Title: Arabidopsis thaliana At5g22880 Histone H2B.10 [Q9FFC0]

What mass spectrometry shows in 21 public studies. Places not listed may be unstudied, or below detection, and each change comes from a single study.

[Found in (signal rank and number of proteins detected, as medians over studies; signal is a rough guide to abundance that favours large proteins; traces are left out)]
* cultured cells  rank 62 of 4700 (2 studies, 51 to 74)
* shoot  rank 100 of 6000 (3 studies, 68 to 1300)
* embryo  rank 110 of 1900 (1 study)
* dry seed  rank 210 of 2800 (1 study)
* whole plant  rank 670 of 7300 (2 studies, 89 to 1200)
* seed  rank 730 of 7800 (1 study)
* mature pollen  rank 520 of 3700 (1 study)
* rosette  rank 1400 of 4600 (2 studies, 870 to 1900)
* root  rank 1700 of 6600 (3 studies, 1200 to 5000)
* leaf  rank 1200 of 3100 (4 studies, 110 to 2600)
* cell suspension culture  rank 1600 of 4800 (1 study)

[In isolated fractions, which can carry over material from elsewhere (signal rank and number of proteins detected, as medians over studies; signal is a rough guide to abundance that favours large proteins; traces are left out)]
* inflorescence, nuclei-enriched extract  rank 3 of 3200 (1 study)
* shoot, thylakoids  rank 370 of 2600 (1 study)

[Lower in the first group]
* 90 min twilight vs 0 min twilight in wild type [rosettes of Arabidopsis thaliana Col-0 plants grown in 12 h light/12 h dark]: 1.6-fold (n=4)